Saccharomyces cerevisiae RSA3 (Ribosome assembly protein 3) [Q05942]

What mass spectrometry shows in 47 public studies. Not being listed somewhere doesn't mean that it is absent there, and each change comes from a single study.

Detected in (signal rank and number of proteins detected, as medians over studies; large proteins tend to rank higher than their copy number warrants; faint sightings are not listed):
cultured cells [no. 1700 of 3700 (39 studies, middle half 1200 to 2200)]

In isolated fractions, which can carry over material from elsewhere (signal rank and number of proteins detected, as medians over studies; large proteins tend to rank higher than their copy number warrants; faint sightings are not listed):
cultured cells, 24,000 g pellet [no. 460 of 3400 (1 study)]
cultured cells, 78,000 g pellet [no. 450 of 2800 (1 study)]
cultured cells, 12,000 g pellet [no. 660 of 3600 (1 study)]
cultured cells, chromatin [no. 710 of 4000 (1 study)]
cultured cells, crude membranes [no. 990 of 3500 (1 study)]
cultured cells, 6,000 g pellet [no. 1100 of 4000 (1 study)]

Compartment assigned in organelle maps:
nucleus [yeast cells]

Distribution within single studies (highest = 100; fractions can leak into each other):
fractions of cultured cells: ER membranes, Rtn1 immunoisolation 100, crude membranes 44, whole 30, carbonate-washed membranes 20
fractions of cultured cells: 24,000 g pellet 100, 78,000 g pellet 90, 12,000 g pellet 77, 6,000 g pellet 46, down to cytosol 19

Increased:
2 h recovery vs YPE growth, wild type — Saccharomyces cerevisiae cells — 1.6× (n=3)
atg13 pho81 double deletion vs wild type, both under phosphate starvation — Saccharomyces cerevisiae W303-derived yeast cells — quantified only in double KO P-starved (n=3)
prior heat shock vs no heat shock, 1 h glucose starvation — haploid Saccharomyces cerevisiae cells grown in SCD medium — 1.7× (n=4)

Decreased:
Zeocin vs untreated, in wild-type cells — chromatin fraction of alpha-factor G1-arrested Saccharomyces cerevisiae cells — 2.2× (n=3)
42 °C for 30 min vs 25 °C, Hsf1-depleted Msn2/4-deleted cells — Saccharomyces cerevisiae anchor-away strain cells — 1.7× (n=3)
2 ug/ml tunicamycin (3 h) vs untreated — whole-cell homogenate of Saccharomyces cerevisiae (strain SSY122) cells grown in SCD medium — 1.5× (n=3)

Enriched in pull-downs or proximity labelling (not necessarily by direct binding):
GFP-Sgt1 pull-down vs GFP alone, at 30 °C — anti-GFP pull-downs from Saccharomyces cerevisiae cells expressing GFP or GFP-Sgt1 — 2.1× (n=4)
Prp43-TAP pull-down vs untagged control pull-down — TAP pull-downs from Saccharomyces cerevisiae BY4741 cells grown in YPD — 3.3× (n=4)

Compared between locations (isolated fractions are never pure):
Elo3-isolated ER membranes vs whole cell lysate — Saccharomyces cerevisiae cells expressing Elo3 bait grown in SCD complete medium — 1.4× lower (n=3)

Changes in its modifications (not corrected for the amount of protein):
S2 phosphorylation (Q05942): 8 days of starvation vs exponential growth, both untreated — Saccharomyces cerevisiae cells grown in SD medium — quantified only in day 8 untreated (n=3)
S7 phosphorylation (Q05942): rapamycin for 1 h vs untreated, in npr1 deletion cells — Saccharomyces cerevisiae cells grown in synthetic dextrose complete medium — 2× lower (n=3)
S7 phosphorylation (Q05942): nitrogen starvation vs exponential growth, wild type — Saccharomyces cerevisiae wild-type cells grown in synthetic dextrose complete medium — 2.3× lower (n=6)
S7 phosphorylation (Q05942): starvation vs exponential growth — Saccharomyces cerevisiae BY4741 cells — quantified only in Exponential (n=2)
S83 and/or T88 phosphorylation (Q05942): starvation vs exponential growth — Saccharomyces cerevisiae BY4741 cells — 2× higher (n=2)